Gallus gallus CRYZ – Crystallin zeta

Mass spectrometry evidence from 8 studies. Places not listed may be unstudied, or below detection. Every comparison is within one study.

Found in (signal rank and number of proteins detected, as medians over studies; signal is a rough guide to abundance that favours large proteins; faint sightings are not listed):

• liver [#600 of 3300 (2 studies, 380 to 810)]
• midbrain [#930 of 5800 (1 study)]
• DT40 cells [#1500 of 5100 (2 studies, 1400 to 1600)]
• brain [#2000 of 6300 (1 study)]
• chondrogenic micromass culture [#2300 of 5900 (1 study)]
• bursa of Fabricius (Gallus gallus with Reticuloendotheliosis virus) [#2500 of 5600 (1 study)]

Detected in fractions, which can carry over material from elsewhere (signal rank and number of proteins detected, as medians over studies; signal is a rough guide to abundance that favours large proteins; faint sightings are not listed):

• DT40 cells, chromatin [#1100 of 4200 (1 study)]

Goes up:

• day 15 vs day 1 of chondrogenic culture — chondrogenic micromass cultures from chicken embryonic limb bud chondroprogenitor cells — 2.1× (n=3)
• day 6 vs day 1 of chondrogenic culture — chondrogenic micromass cultures from chicken embryonic limb bud chondroprogenitor cells — 2× (n=3)